TMEM263, transmembrane protein 263 in Equus caballus

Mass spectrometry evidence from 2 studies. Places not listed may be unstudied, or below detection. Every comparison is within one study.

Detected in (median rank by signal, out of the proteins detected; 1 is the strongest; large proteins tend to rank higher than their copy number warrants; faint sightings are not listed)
left ventricle; #1700 of 4500 (1 study)
articular cartilage; #1500 of 3000 (1 study)
right ventricle; #1900 of 4600 (1 study)
right atrium; #2000 of 4800 (1 study)
left atrium; #2000 of 4500 (1 study)